== XP_003355972.2 rRNA 2-O-methyltransferase fibrillarin, Sus scrofa ==

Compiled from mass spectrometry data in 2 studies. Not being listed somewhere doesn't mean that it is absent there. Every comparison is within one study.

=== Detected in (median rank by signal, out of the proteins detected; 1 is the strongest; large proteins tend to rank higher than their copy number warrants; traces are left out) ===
- muscle satellite cells; no. 460 of 2700 (1 study)
- skeletal muscle (upper arm); no. 930 of 1600 (1 study)
- skeletal muscle; no. 1200 of 2100 (1 study)
- skeletal muscle (thigh); no. 1100 of 1700 (1 study)